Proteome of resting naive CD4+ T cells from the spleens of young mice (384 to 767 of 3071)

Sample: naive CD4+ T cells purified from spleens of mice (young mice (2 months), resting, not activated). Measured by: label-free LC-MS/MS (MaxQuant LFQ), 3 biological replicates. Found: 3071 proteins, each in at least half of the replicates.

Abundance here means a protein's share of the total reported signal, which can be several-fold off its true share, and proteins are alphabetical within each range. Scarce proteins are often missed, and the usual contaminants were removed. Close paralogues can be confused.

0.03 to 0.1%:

| Gene name | Protein |
| --- | --- |
| Acin1 | Apoptotic chromatin condensation inducer in the nucleus |
| Anp32b | Acidic leucine-rich nuclear phosphoprotein 32 family member B |
| Apex1 | DNA repair nuclease/redox regulator APEX1 |
| Api5 | Apoptosis inhibitor 5 |
| Atp5f1c | ATP synthase F(1) complex subunit gamma, mitochondrial |
| Atp5pb | ATP synthase peripheral stalk subunit b, mitochondrial |
| Banf1 | Barrier-to-autointegration factor |
| Canx | Calnexin |
| Capn1 | Calpain-1 catalytic subunit |
| Chd4 | Chromodomain-helicase-DNA-binding protein 4 |
| Cox4i1 | Cytochrome c oxidase subunit 4 isoform 1, mitochondrial |
| Cox5a | Cytochrome c oxidase subunit 5A, mitochondrial |
| Cycs | Cytochrome c, somatic |
| Cyrib | CYFIP-related Rac1 interactor B |
| Dbnl | Drebrin-like protein |
| Dcps | m7GpppX diphosphatase |
| Ddb1 | DNA damage-binding protein 1 |
| Ddx17 | Probable ATP-dependent RNA helicase DDX17 |
| Ddx3x | ATP-dependent RNA helicase DDX3X |
| Dek | Protein DEK |
| Eif3b | Eukaryotic translation initiation factor 3 subunit B |
| Eif4enif1 | Eukaryotic translation initiation factor 4E transporter |
| Eprs1 | Bifunctional glutamate/proline--tRNA ligase |
| Etfa | Electron transfer flavoprotein subunit alpha, mitochondrial |
| Evl | Ena/VASP-like protein |
| Ewsr1 | RNA-binding protein EWS |
| Fmnl1 | Formin-like protein 1 |
| Fubp1 | Far upstream element-binding protein 1 |
| Fus | RNA-binding protein FUS |
| Grap2 | GRB2-related adaptor protein 2 |
| H2-K1 | H-2 class I histocompatibility antigen, K-B alpha chain |
| Hadhb | Trifunctional enzyme subunit beta, mitochondrial |
| Hcfc1 | Host cell factor 1 |
| Idh3a | Isocitrate dehydrogenase [NAD] subunit alpha, mitochondrial |
| Khdrbs1 | KH domain-containing, RNA-binding, signal transduction-associated protein 1 |
| Me2 | NAD-dependent malic enzyme, mitochondrial |
| Myo1g | Unconventional myosin-Ig |
| Nap1l4 | Nucleosome assembly protein 1-like 4 |
| Pafah1b1 | Platelet-activating factor acetylhydrolase IB subunit beta |
| Pak2 | Serine/threonine-protein kinase PAK 2 |
| Pfas | Phosphoribosylformylglycinamidine synthase |
| Pgd | 6-phosphogluconate dehydrogenase, decarboxylating |
| Pgm2 | Phosphopentomutase |
| Phgdh | D-3-phosphoglycerate dehydrogenase |
| Prdx5 | Peroxiredoxin-5, mitochondrial |
| Psip1 | PC4 and SFRS1-interacting protein |
| Psmb1 | Proteasome subunit beta type-1 |
| Psmb8 | Proteasome subunit beta type-8 |
| Psmd2 | 26S proteasome non-ATPase regulatory subunit 2 |
| Rbbp7 | Histone-binding protein RBBP7 |
| Rbm14 | RNA-binding protein 14 |
| Rpl22 | Large ribosomal subunit protein eL22 |
| Rpl37a | Large ribosomal subunit protein eL43 |
| Rpl9 | Large ribosomal subunit protein uL6 |
| Rplp1 | Large ribosomal subunit protein P1 |
| Rpn1 | Dolichyl-diphosphooligosaccharide--protein glycosyltransferase subunit 1 |
| Rps15a | Small ribosomal subunit protein uS8 |
| Rps27 | Small ribosomal subunit protein eS27 |
| Rps28 | Small ribosomal subunit protein eS28 |
| Safb | Scaffold attachment factor B1 |
| Sars1 | Serine--tRNA ligase, cytoplasmic |
| Sf3a1 | Splicing factor 3A subunit 1 |
| Slc25a3 | Solute carrier family 25 member 3 |
| Smc3 | Structural maintenance of chromosomes protein 3 |
| Snrpd2 | Small nuclear ribonucleoprotein Sm D2 |
| Srrt | Serrate RNA effector molecule homolog |
| St13 | Hsc70-interacting protein |
| Tgtp1 | T-cell-specific guanine nucleotide triphosphate-binding protein 1 |
| Tmpo | Lamina-associated polypeptide 2, isoforms alpha/zeta |
| Tpm3 | Tropomyosin alpha-3 chain |
| U2af2 | Splicing factor U2AF 65 kDa subunit |
| Ube2l3 | Ubiquitin-conjugating enzyme E2 L3 |
| Ubtf | Nucleolar transcription factor 1 |
| Uggt1 | UDP-glucose:glycoprotein glucosyltransferase 1 |
| Vars1 | Valine--tRNA ligase |
| Xpo1 | Exportin-1 |
| Ywhag | 14-3-3 protein gamma |
| Zap70 | Tyrosine-protein kinase ZAP-70 |

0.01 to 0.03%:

| Gene name | Protein name |
| --- | --- |
| Acadl | Long-chain specific acyl-CoA dehydrogenase, mitochondrial |
| Acadvl | Very long-chain specific acyl-CoA dehydrogenase, mitochondrial |
| Acly | ATP-citrate synthase |
| Add1 | Alpha-adducin |
| Adk | Adenosine kinase |
| Adsl | Adenylosuccinate lyase |
| Ago2 | Protein argonaute-2 |
| Ahsa1 | Activator of 90 kDa heat shock protein ATPase homolog 1 |
| Ak2 | Adenylate kinase 2, mitochondrial |
| Aldh9a1 | 4-trimethylaminobutyraldehyde dehydrogenase |
| Ankrd44 | Serine/threonine-protein phosphatase 6 regulatory ankyrin repeat subunit B |
| Anp32e | Acidic leucine-rich nuclear phosphoprotein 32 family member E |
| Anxa11 | Annexin A11 |
| Ap1b1 | AP-1 complex subunit beta-1 |
| Ap2b1 | AP-2 complex subunit beta |
| Aprt | Adenine phosphoribosyltransferase |
| Arcn1 | Coatomer subunit delta |
| Arhgap1 | Rho GTPase-activating protein 1 |
| Atox1 | Copper transport protein ATOX1 |
| Atp2a3 | Sarcoplasmic/endoplasmic reticulum calcium ATPase 3 |
| Atp6v1a | V-type proton ATPase catalytic subunit A |
| B2m | Beta-2-microglobulin |
| Bcap31 | B-cell receptor-associated protein 31 |
| Bdh1 | D-beta-hydroxybutyrate dehydrogenase, mitochondrial |
| Blmh | Bleomycin hydrolase |
| Bub3 | Mitotic checkpoint protein BUB3 |
| Bzw1 | eIF5-mimic protein 2 |
| Cacybp | Calcyclin-binding protein |
| Cad | Multifunctional protein CAD |
| Capza2 | F-actin-capping protein subunit alpha-2 |
| Cast | Calpastatin |
| Cbx1 | Chromobox protein homolog 1 |
| Ccar2 | Cell cycle and apoptosis regulator protein 2 |
| Cd4 | T-cell surface glycoprotein CD4 |
| Cdc37 | Hsp90 co-chaperone Cdc37 |
| Chordc1 | Cysteine and histidine-rich domain-containing protein 1 |
| Cmas | N-acylneuraminate cytidylyltransferase |
| Cmpk1 | UMP-CMP kinase |
| Cndp2 | Cytosolic non-specific dipeptidase |
| Copa | Coatomer subunit alpha |
| Copb1 | Coatomer subunit beta |
| Copb2 | Coatomer subunit beta' |
| Copg1 | Coatomer subunit gamma-1 |
| Coro1b | Coronin-1B |
| Coro1c | Coronin-1C |
| Coro7 | Coronin-7 |
| Cox5b | Cytochrome c oxidase subunit 5B, mitochondrial |
| Cox6b1 | Cytochrome c oxidase subunit 6B1 |
| Cox6c | Cytochrome c oxidase subunit 6C |
| Cpne1 | Copine-1 |
| Cpsf6 | Cleavage and polyadenylation specificity factor subunit 6 |
| Cryl1 | Lambda-crystallin homolog |
| Csk | Tyrosine-protein kinase CSK |
| Csrp1 | Cysteine and glycine-rich protein 1 |
| Ctcf | Transcriptional repressor CTCF |
| Cyb5a | Cytochrome b5 |
| Cyb5r3 | NADH-cytochrome b5 reductase 3 |
| Cyc1 | Cytochrome c1, heme protein, mitochondrial |
| Cyfip2 | Cytoplasmic FMR1-interacting protein 2 |
| Dazap1 | DAZ-associated protein 1 |
| Dbi | Acyl-CoA-binding protein |
| Ddt | D-dopachrome decarboxylase |
| Ddx1 | ATP-dependent RNA helicase DDX1 |
| Ddx46 | Probable ATP-dependent RNA helicase DDX46 |
| Dnaja1 | DnaJ homolog subfamily A member 1 |
| Dnaja2 | DnaJ homolog subfamily A member 2 |
| Dnajc8 | DnaJ homolog subfamily C member 8 |
| Dnm2 | Dynamin-2 |
| Dnmt1 | DNA (cytosine-5)-methyltransferase 1 |
| Dock8 | Dedicator of cytokinesis protein 8 |
| Dpp3 | Dipeptidyl peptidase 3 |
| Dynll2 | Dynein light chain 2, cytoplasmic |
| Eef1b | Elongation factor 1-beta |
| Eif1 | Eukaryotic translation initiation factor 1 |
| Eif1ax | Eukaryotic translation initiation factor 1A, X-chromosomal |
| Eif2s1 | Eukaryotic translation initiation factor 2 subunit 1 |
| Eif3c | Eukaryotic translation initiation factor 3 subunit C |
| Eif3d | Eukaryotic translation initiation factor 3 subunit D |
| Eif3e | Eukaryotic translation initiation factor 3 subunit E |
| Eif3f | Eukaryotic translation initiation factor 3 subunit F |
| Eif3i | Eukaryotic translation initiation factor 3 subunit I |
| Eif3l | Eukaryotic translation initiation factor 3 subunit L |
| Eif4b | Eukaryotic translation initiation factor 4B |
| Eif4g1 | Eukaryotic translation initiation factor 4 gamma 1 |
| Eif4h | Eukaryotic translation initiation factor 4H |
| Eif5 | Eukaryotic translation initiation factor 5 |
| Elmo1 | Engulfment and cell motility protein 1 |
| Esd | S-formylglutathione hydrolase |
| Fam107b | Protein FAM107B |
| Farsa | Phenylalanine--tRNA ligase alpha subunit |
| Farsb | Phenylalanine--tRNA ligase beta subunit |
| Fh | Fumarate hydratase, mitochondrial |
| Fkbp1a | Peptidyl-prolyl cis-trans isomerase FKBP1A |
| Fkbp3 | Peptidyl-prolyl cis-trans isomerase FKBP3 |
| Fkbp4 | Peptidyl-prolyl cis-trans isomerase FKBP4 |
| Fn1 | Fibronectin |
| Fyb1 | FYN-binding protein 1 |
| Gar1 | H/ACA ribonucleoprotein complex subunit 1 |
| Gart | Trifunctional purine biosynthetic protein adenosine-3 |
| Gatd3 | Glutamine amidotransferase-like class 1 domain-containing protein 3, mitochondrial |
| Gbp2 | Guanylate-binding protein 2 |
| Gbp9 | GB1/RHD3-type G domain-containing protein OS |
| Gimap7 | AIG1-type G domain-containing protein OS |
| Gmfg | Glia maturation factor gamma |
| Gnb1 | Guanine nucleotide-binding protein G(I)/G(S)/G(T) subunit beta-1 |
| Got1 | Aspartate aminotransferase, cytoplasmic |
| Gpx1 | Glutathione peroxidase 1 |
| Grb2 | Growth factor receptor-bound protein 2 |
| Gsn | Gelsolin |
| Gspt1 | Eukaryotic peptide chain release factor GTP-binding subunit ERF3A |
| Gsr | Glutathione reductase, mitochondrial |
| H1-0 | Histone H1.0 |
| H2-L | H-2 class I histocompatibility antigen, L-D alpha chain |
| H2-Q7 | H-2 class I histocompatibility antigen, Q7 alpha chain |
| Hal | Histidine ammonia-lyase |
| Hars1 | Histidine--tRNA ligase, cytoplasmic |
| Hba | Hemoglobin subunit alpha |
| Hdac1 | Histone deacetylase 1 |
| Hint1 | Adenosine 5'-monophosphoramidase HINT1 |
| Hmga1 | High mobility group protein HMG-I/HMG-Y |
| Hnrnpll | Heterogeneous nuclear ribonucleoprotein L-like |
| Hnrnpr | Heterogeneous nuclear ribonucleoprotein R OS |
| Hnrnpul1 | Heterogeneous nuclear ribonucleoprotein U-like protein 1 |
| Hprt1 | Hypoxanthine-guanine phosphoribosyltransferase |
| Hsd17b10 | 3-hydroxyacyl-CoA dehydrogenase type-2 |
| Hsp90b1 | Endoplasmin |
| Hsph1 | Heat shock protein 105 kDa |
| Hydin | Hydrocephalus-inducing protein |
| Hyou1 | Hypoxia up-regulated protein 1 |
| Ikzf1 | DNA-binding protein Ikaros |
| Ilf3 | Interleukin enhancer-binding factor 3 |
| Immt | MICOS complex subunit Mic60 |
| Impa1 | Inositol monophosphatase 1 |
| Impdh2 | Inosine-5'-monophosphate dehydrogenase 2 |
| Ipo5 | Importin-5 |
| Itgal | Integrin alpha-L |
| Itgb2 | Integrin beta-2 |
| Kars1 | Lysine--tRNA ligase |
| Kbtbd11 | Kelch repeat and BTB domain-containing protein 11 |
| Lck | Proto-oncogene tyrosine-protein kinase LCK |
| Ldhb | L-lactate dehydrogenase B chain |
| Lrpprc | Leucine-rich PPR motif-containing protein, mitochondrial |
| Luc7l2 | Putative RNA-binding protein Luc7-like 2 |
| Lypla2 | Acyl-protein thioesterase 2 |
| Magoh | Protein mago nashi homolog |
| Mapk1 | Mitogen-activated protein kinase 1 |
| Mapre1 | Microtubule-associated protein RP/EB family member 1 |
| Mars1 | Methionine--tRNA ligase, cytoplasmic |
| Mat2a | S-adenosylmethionine synthase isoform type-2 |
| Mbnl1 | Muscleblind-like protein 1 |
| Mcm6 | DNA replication licensing factor MCM6 |
| Mcm7 | DNA replication licensing factor MCM7 |
| Mecp2 | Methyl-CpG-binding protein 2 |
| Mndal | Myeloid cell nuclear differentiation antigen-like protein |
| Mri1 | Methylthioribose-1-phosphate isomerase |
| Mta2 | Metastasis-associated protein MTA2 |
| Mtap | S-methyl-5'-thioadenosine phosphorylase |
| Mtco2 | Cytochrome c oxidase subunit 2 |
| Mthfd1 | C-1-tetrahydrofolate synthase, cytoplasmic |
| Mthfd1l | Monofunctional C1-tetrahydrofolate synthase, mitochondrial |
| Mtrex | Exosome RNA helicase MTR4 |
| Naca | Nascent polypeptide-associated complex subunit alpha, muscle-specific form |
| Nans | N-acetylneuraminate-9-phosphate synthase |
| Napa | Alpha-soluble NSF attachment protein |
| Nasp | Nuclear autoantigenic sperm protein |
| Ndufa4 | Cytochrome c oxidase subunit NDUFA4 |
| Ndufs1 | NADH-ubiquinone oxidoreductase 75 kDa subunit, mitochondrial |
| Npc2 | NPC intracellular cholesterol transporter 2 |
| Npepps | Puromycin-sensitive aminopeptidase |
| Nsfl1c | NSFL1 cofactor p47 |
| Nt5c | 5'(3')-deoxyribonucleotidase, cytosolic type |
| Nudt21 | Cleavage and polyadenylation specificity factor subunit 5 |
| Ogdh | 2-oxoglutarate dehydrogenase complex component E1 |
| Ola1 | Obg-like ATPase 1 |
| Ostf1 | Osteoclast-stimulating factor 1 |
| Otub1 | Ubiquitin thioesterase OTUB1 |
| Paics | Bifunctional phosphoribosylaminoimidazole carboxylase/phosphoribosylaminoimidazole succinocarboxamide synthetase |
| Paqr9 | Membrane progesterone receptor epsilon |
| Parp1 | Poly [ADP-ribose] polymerase 1 |
| Pdha1 | Pyruvate dehydrogenase E1 component subunit alpha, somatic form, mitochondrial |
| Pdia4 | Protein disulfide-isomerase A4 |
| Pds5a | Sister chromatid cohesion protein PDS5 homolog A |
| Pfkp | ATP-dependent 6-phosphofructokinase, platelet type |
| Pitpna | Phosphatidylinositol transfer protein alpha isoform |
| Plaa | Phospholipase A-2-activating protein |
| Pml | Protein PML |
| Polr2b | DNA-directed RNA polymerase II subunit RPB2 |
| Ppa1 | Inorganic pyrophosphatase |
| Ppib | Peptidyl-prolyl cis-trans isomerase B |
| Ppid | Peptidyl-prolyl cis-trans isomerase D |
| Ppp2ca | Serine/threonine-protein phosphatase 2A catalytic subunit alpha isoform |
| Prdx3 | Thioredoxin-dependent peroxide reductase, mitochondrial |
| Prkar1a | cAMP-dependent protein kinase type I-alpha regulatory subunit |
| Prmt1 | Protein arginine N-methyltransferase 1 |
| Prpf40a | Pre-mRNA-processing factor 40 homolog A |
| Prps1l3 | Pribosyltran |
| Psap | Prosaposin |
| Psmb2 | Proteasome subunit beta type-2 |
| Psmb3 | Proteasome subunit beta type-3 |
| Psmb4 | Proteasome subunit beta type-4 |
| Psmb9 | Proteasome subunit beta type-9 |
| Psmc1 | 26S proteasome regulatory subunit 4 |
| Psmc2 | 26S proteasome regulatory subunit 7 |
| Psmc4 | 26S proteasome regulatory subunit 6B |
| Psmc5 | 26S proteasome regulatory subunit 8 |
| Psmd1 | 26S proteasome non-ATPase regulatory subunit 1 |
| Psmd11 | 26S proteasome non-ATPase regulatory subunit 11 |
| Psmd13 | 26S proteasome non-ATPase regulatory subunit 13 |
| Psmd3 | 26S proteasome non-ATPase regulatory subunit 3 |
| Psmd6 | 26S proteasome non-ATPase regulatory subunit 6 |
| Ptbp3 | Polypyrimidine tract-binding protein 3 |
| Ptges3 | Prostaglandin E synthase 3 |
| Puf60 | Poly(U)-binding-splicing factor PUF60 |
| Pycard | Apoptosis-associated speck-like protein containing a CARD |
| Rab11b | Ras-related protein Rab-11B |
| Rab1a | Ras-related protein Rab-1A |
| Rab7a | Ras-related protein Rab-7a |
| Rad23b | UV excision repair protein RAD23 homolog B |
| Ranbp1 | Ran-specific GTPase-activating protein |
| Ranbp2 | E3 SUMO-protein ligase RanBP2 |
| Rars1 | Arginine--tRNA ligase, cytoplasmic |
| Rassf2 | Ras association domain-containing protein 2 |
| Raver1 | Ribonucleoprotein PTB-binding 1 |
| Rbbp4 | Histone-binding protein RBBP4 |
| Rbm25 | RNA-binding protein 25 |
| Rbm3 | RNA-binding protein 3 |
| Rbm39 | RNA-binding protein 39 |
| Rcc1 | Regulator of chromosome condensation |
| Rdx | Radixin |
| Rgs10 | Regulator of G-protein signaling 10 |
| Rigi | Antiviral innate immune response receptor RIG-I |
| Rnh1 | Ribonuclease inhibitor |
| Rp1 | Oxygen-regulated protein 1 |
| Rpl35 | Large ribosomal subunit protein uL29 |
| Rpl36a-ps1 | Ribosomal protein L36A, pseudogene 1 OS |
| Rpl38 | Large ribosomal subunit protein eL38 |
| Rpn2 | Dolichyl-diphosphooligosaccharide--protein glycosyltransferase subunit 2 |
| Rprd1b | Regulation of nuclear pre-mRNA domain-containing protein 1B |
| Rps15 | Small ribosomal subunit protein uS19 |
| Rps21 | Small ribosomal subunit protein eS21 |
| Rps24 | Small ribosomal subunit protein eS24 |
| Rps6ka3 | Ribosomal protein S6 kinase alpha-3 |
| Rsl1d1 | Ribosomal L1 domain-containing protein 1 |
| Rtcb | RNA-splicing ligase RtcB homolog |
| Ruvbl1 | RuvB-like 1 |
| Ruvbl2 | RuvB-like 2 |
| S100a11 | Protein S100-A11 |
| Sae1 | SUMO-activating enzyme subunit 1 |
| Satb1 | DNA-binding protein SATB1 |
| Sf1 | Splicing factor 1 |
| Sf3a3 | Splicing factor 3A subunit 3 |
| Sfn | 14-3-3 protein sigma |
| Sfxn3 | Sideroflexin-3 |
| Sh3bp1 | SH3 domain-binding protein 1 |
| Shmt2 | Serine hydroxymethyltransferase, mitochondrial |
| Slfn1 | Schlafen family member 1 |
| Smarca4 | SWI/SNF-related matrix-associated actin-dependent regulator of chromatin subfamily A member 4 |
| Smarca5 | SWI/SNF-related matrix-associated actin-dependent regulator of chromatin subfamily A member 5 |
| Smc1a | Structural maintenance of chromosomes protein 1A |
| Smu1 | WD40 repeat-containing protein SMU1 |
| Snd1 | Staphylococcal nuclease domain-containing protein 1 |
| Snrnp40 | U5 small nuclear ribonucleoprotein 40 kDa protein |
| Snrnp70 | U1 small nuclear ribonucleoprotein 70 kDa |
| Snrpa1 | U2 small nuclear ribonucleoprotein A' |
| Snrpb | Small nuclear ribonucleoprotein-associated protein B |
| Snrpe | Small nuclear ribonucleoprotein E |
| Snrpg | Small nuclear ribonucleoprotein G |
| Sp110 | Sp110 nuclear body protein |
| Spcs2 | Signal peptidase complex subunit 2 |
| Srrm2 | Serine/arginine repetitive matrix protein 2 |
| Srsf6 | Serine/arginine-rich splicing factor 6 |
| Ssrp1 | FACT complex subunit SSRP1 |
| Stat3 | Signal transducer and activator of transcription 3 |
| Stat5a | Signal transducer and activator of transcription 5A |
| Stk10 | Serine/threonine-protein kinase 10 |
| Stk24 | Serine/threonine-protein kinase 24 |
| Suclg1 | Succinate--CoA ligase [ADP/GDP-forming] subunit alpha, mitochondrial |
| Suclg2 | Succinate--CoA ligase [GDP-forming] subunit beta, mitochondrial |
| Supt16h | FACT complex subunit SPT16 |
| Supt5h | Transcription elongation factor SPT5 |
| Tap1 | Antigen peptide transporter 1 |
| Tcea1 | Transcription elongation factor A protein 1 |
| Tes | Testin |
| Thrap3 | Thyroid hormone receptor-associated protein 3 |
| Thumpd1 | THUMP domain-containing protein 1 |
| Tma7 | Translation machinery-associated protein 7 |
| Tnpo1 | Transportin-1 |
| Top1 | DNA topoisomerase 1 |
| Tpm4 | Tropomyosin alpha-4 chain |
| Tpp2 | Tripeptidyl-peptidase 2 |
| Tra2b | Transformer-2 protein homolog beta |
| Tsn | Translin |
| Tuba4a | Tubulin alpha-4A chain |
| U2af1 | Splicing factor U2AF 35 kDa subunit |
| Uba2 | SUMO-activating enzyme subunit 2 |
| Ube2i | SUMO-conjugating enzyme UBC9 |
| Uchl3 | Ubiquitin carboxyl-terminal hydrolase isozyme L3 |
| Upf1 | Regulator of nonsense transcripts 1 |
| Uqcrfs1 | Cytochrome b-c1 complex subunit Rieske, mitochondrial |
| Usp5 | Ubiquitin carboxyl-terminal hydrolase 5 |
| Vav1 | Proto-oncogene vav |
| Vdac3 | Non-selective voltage-gated ion channel VDAC3 |
| Vrk1 | Serine/threonine-protein kinase VRK1 |
| Was | Actin nucleation-promoting factor WAS |
| Xrn2 | 5'-3' exoribonuclease 2 |
| Ybx1 | Y-box-binding protein 1 |